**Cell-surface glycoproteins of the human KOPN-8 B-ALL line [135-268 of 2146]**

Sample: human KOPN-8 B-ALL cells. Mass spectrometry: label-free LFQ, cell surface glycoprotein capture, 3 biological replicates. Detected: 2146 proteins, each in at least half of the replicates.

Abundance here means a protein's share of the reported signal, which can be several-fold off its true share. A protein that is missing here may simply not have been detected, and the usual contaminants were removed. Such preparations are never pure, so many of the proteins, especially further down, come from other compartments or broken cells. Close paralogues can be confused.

  PCCB, Propionyl-CoA carboxylase beta chain, mitochondrial  0.12%
  ACTC1/ACTA1, Actin, alpha cardiac muscle 1  0.12%
  IARS1, Isoleucine--tRNA ligase, cytoplasmic  0.12%
  ADAM10, Disintegrin and metalloproteinase domain-containing protein 10  0.12%
  MCM4, DNA replication licensing factor MCM4  0.12%
  TOP2A, DNA topoisomerase 2-alpha  0.12%
  HADHB, Trifunctional enzyme subunit beta, mitochondrial  0.12%
  SF3B1, Splicing factor 3B subunit 1  0.12%
  RPL32, Large ribosomal subunit protein eL32  0.11%
  DARS1, Aspartate--tRNA ligase, cytoplasmic  0.11%
  LRRC8C, Volume-regulated anion channel subunit LRRC8C  0.11%
  RPS8, Small ribosomal subunit protein eS8  0.11%
  F11R, Junctional adhesion molecule A  0.11%
  RAB1B, Ras-related protein Rab-1B  0.11%
  EPRS1, Bifunctional glutamate/proline--tRNA ligase  0.11%
  MYO1G, Unconventional myosin-Ig  0.11%
  SLC20A1, Sodium-dependent phosphate transporter 1  0.11%
  RPS6, Small ribosomal subunit protein eS6  0.11%
  HNRNPM, Heterogeneous nuclear ribonucleoprotein M  0.11%
  LNPEP, Leucyl-cystinyl aminopeptidase  0.11%
  PDIA3, Protein disulfide-isomerase A3  0.11%
  VARS1, Valine--tRNA ligase  0.11%
  CAD, Multifunctional protein CAD  0.11%
  TMEM30A, Cell cycle control protein 50A  0.11%
  FBL, rRNA 2'-O-methyltransferase fibrillarin  0.1%
  CAND1, Cullin-associated NEDD8-dissociated protein 1  0.1%
  NOP56, Nucleolar protein 56  0.1%
  RPS20, Small ribosomal subunit protein uS10  0.1%
  CXCR4, C-X-C chemokine receptor type 4  0.1%
  CHD4, Chromodomain-helicase-DNA-binding protein 4  0.1%
  CDK1, Cyclin-dependent kinase 1  0.1%
  LBR, Delta(14)-sterol reductase LBR  0.1%
  SLC25A5, ADP/ATP translocase 2  0.1%
  PIEZO1, Piezo-type mechanosensitive ion channel component 1  0.097%
  ITGA5, Integrin alpha-5  0.097%
  DAG1, Dystroglycan 1  0.097%
  RPLP0/RPLP0P6, Large ribosomal subunit protein uL10  0.096%
  DDX39A, ATP-dependent RNA helicase DDX39A  0.095%
  MME, Neprilysin  0.094%
  SLC43A3, Equilibrative nucleobase transporter 1  0.092%
  RPL10A, Large ribosomal subunit protein uL1  0.091%
  SLC38A2, Sodium-coupled neutral amino acid symporter 2  0.091%
  PHGDH, D-3-phosphoglycerate dehydrogenase  0.09%
  RPN2, Dolichyl-diphosphooligosaccharide--protein glycosyltransferase subunit 2  0.09%
  HNRNPH1, Heterogeneous nuclear ribonucleoprotein H  0.089%
  XPO1, Exportin-1  0.089%
  PHB1, Prohibitin 1  0.089%
  NAT10, RNA cytidine acetyltransferase  0.087%
  LRPPRC, Leucine-rich PPR motif-containing protein, mitochondrial  0.083%
  SLC7A1, High affinity cationic amino acid transporter 1  0.081%
  PRPF8, Pre-mRNA-processing-splicing factor 8  0.08%
  SLC30A1, Proton-coupled zinc antiporter SLC30A1  0.08%
  CCT3, T-complex protein 1 subunit gamma  0.079%
  GLUD1/GLUD2, Glutamate dehydrogenase 1, mitochondrial  0.078%
  SLC39A14, Metal cation symporter ZIP14  0.078%
  CD22, B-cell receptor CD22  0.078%
  RPL9, Large ribosomal subunit protein uL6  0.078%
  CD84, SLAM family member 5  0.078%
  TCP1, T-complex protein 1 subunit alpha  0.077%
  COPB1, Coatomer subunit beta  0.076%
  SAMHD1, Deoxynucleoside triphosphate triphosphohydrolase SAMHD1  0.076%
  LARS1, Leucine--tRNA ligase, cytoplasmic  0.075%
  IDH2, Isocitrate dehydrogenase [NADP], mitochondrial  0.073%
  LGALS1, Galectin-1  0.073%
  FAM234A, Protein FAM234A  0.073%
  FARSA, Phenylalanine--tRNA ligase alpha subunit  0.073%
  PPP1CA, Serine/threonine-protein phosphatase PP1-alpha catalytic subunit  0.073%
  RPS18, Small ribosomal subunit protein uS13  0.073%
  CLTC, Clathrin heavy chain 1  0.072%
  CD70, CD70 antigen  0.072%
  IGF2R, Cation-independent mannose-6-phosphate receptor  0.072%
  HYOU1, Hypoxia up-regulated protein 1  0.071%
  SLC44A1, Choline transporter-like protein 1  0.071%
  ALCAM, CD166 antigen  0.07%
  GNAI2, Guanine nucleotide-binding protein G(i) subunit alpha-2  0.07%
  NUCB1, Nucleobindin-1  0.07%
  SLC38A5, Sodium-coupled neutral amino acid transporter 5  0.069%
  GANAB, Neutral alpha-glucosidase AB  0.069%
  PGAM5, Serine/threonine-protein phosphatase PGAM5, mitochondrial  0.069%
  EVI2B, Protein EVI2B  0.068%
  RPS13, Small ribosomal subunit protein uS15  0.067%
  ELAVL1, ELAV-like protein 1  0.067%
  COPG1, Coatomer subunit gamma-1  0.067%
  RPS12, Small ribosomal subunit protein eS12  0.067%
  NECTIN1, Nectin-1  0.066%
  PHB2, Prohibitin-2  0.066%
  ABCE1, ATP-binding cassette sub-family E member 1  0.066%
  RPL38, Large ribosomal subunit protein eL38  0.065%
  SNRNP200, U5 small nuclear ribonucleoprotein 200 kDa helicase  0.065%
  NPM1, Nucleophosmin  0.065%
  CD99L2, CD99 antigen-like protein 2  0.065%
  SLC39A10, Zinc transporter ZIP10  0.064%
  CTBP1, C-terminal-binding protein 1  0.064%
  RAB14, Ras-related protein Rab-14  0.063%
  IMMT, MICOS complex subunit MIC60  0.063%
  NUP93, Nuclear pore complex protein Nup93  0.063%
  TRIM28, Transcription intermediary factor 1-beta  0.063%
  DNM2, Dynamin-2  0.063%
  MATR3, Matrin-3  0.062%
  SLC25A3, Solute carrier family 25 member 3  0.062%
  RPL7A, Large ribosomal subunit protein eL8  0.061%
  DDX21, Nucleolar RNA helicase 2  0.06%
  IFI16, Gamma-interferon-inducible protein 16  0.06%
  SLC19A1, Reduced folate transporter  0.06%
  HLA-C, HLA class I histocompatibility antigen, C alpha chain  0.059%
  H2BC14/H2BC15/H2BC9/…, Histone H2B type 1-M  0.059%
  MYBBP1A, Myb-binding protein 1A  0.059%
  ATP2A2, Sarcoplasmic/endoplasmic reticulum calcium ATPase 2  0.059%
  MTHFD1, C-1-tetrahydrofolate synthase, cytoplasmic  0.059%
  CTPS1, CTP synthase 1  0.059%
  CSE1L, Exportin-2  0.059%
  SMC2, Structural maintenance of chromosomes protein 2  0.058%
  XRCC5, X-ray repair cross-complementing protein 5  0.058%
  LMNB1, Lamin-B1  0.057%
  HSP90AA1, Heat shock protein HSP 90-alpha  0.057%
  ZNF813, Zinc finger protein 813  0.057%
  SFXN1, Sideroflexin-1  0.057%
  ATAD3A, ATPase family AAA domain-containing protein 3A  0.057%
  ABCF2, ATP-binding cassette sub-family F member 2  0.056%
  DDX5, Probable ATP-dependent RNA helicase DDX5  0.056%
  SMC1A, Structural maintenance of chromosomes protein 1A  0.056%
  GCN1, Stalled ribosome sensor GCN1  0.056%
  MARS1, Methionine--tRNA ligase, cytoplasmic  0.056%
  BAZ1B, Tyrosine-protein kinase BAZ1B  0.056%
  SMC3, Structural maintenance of chromosomes protein 3  0.055%
  H2AC20/H2AC18/H2AC14/…, Histone H2A type 2-C  0.054%
  NOP58, Nucleolar protein 58  0.054%
  DHX9, ATP-dependent RNA helicase A  0.054%
  LRRC8A, Volume-regulated anion channel subunit LRRC8A  0.054%
  HNRNPK, Heterogeneous nuclear ribonucleoprotein K  0.054%
  MPZL1, Myelin protein zero-like protein 1  0.054%
  EEF1G, Elongation factor 1-gamma  0.054%
  DSP, Desmoplakin  0.054%
  CD48, CD48 antigen  0.053%